**Gemcitabine-plus-cisplatin-resistant versus parental human T24 bladder cancer cells: proteome changes**

T24 is a human urinary bladder carcinoma cell line. A derivative made resistant to gemcitabine combined with cisplatin, a standard combination chemotherapy for bladder cancer, was compared with the drug-sensitive parental line. Both were grown without drugs before harvest. Gemcitabine is a nucleoside analogue that inhibits ribonucleotide reductase and is built into DNA, and cisplatin forms DNA crosslinks.

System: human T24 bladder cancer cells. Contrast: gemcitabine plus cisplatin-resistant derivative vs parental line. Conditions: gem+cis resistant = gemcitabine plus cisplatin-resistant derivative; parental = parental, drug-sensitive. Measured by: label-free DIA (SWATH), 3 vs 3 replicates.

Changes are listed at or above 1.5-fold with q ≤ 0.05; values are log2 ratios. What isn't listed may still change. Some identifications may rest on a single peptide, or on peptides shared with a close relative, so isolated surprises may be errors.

Of 2211 proteins tested, 1 was higher and 1 lower in “gem+cis resistant” than in “parental”.

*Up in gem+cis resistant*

| gene | protein | log2 ratio | consistent replicates |
| --- | --- | --- | --- |
| RRM1 | Ribonucleoside-diphosphate reductase large subunit | +4.4 | 3/3 |

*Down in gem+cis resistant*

| gene | description | log2 ratio | consistent replicates |
| --- | --- | --- | --- |
| SERPINB2 | Plasminogen activator inhibitor 2 | -3.0 | 3/3 |

The ribonucleotide reductase large subunit RRM1, the enzyme gemcitabine inhibits, rises about 22-fold, which fits a well-known route to gemcitabine resistance. Plasminogen activator inhibitor 2 (SERPINB2) falls. The resistant line was kept as a separate population, so some differences may reflect drift in culture rather than resistance itself.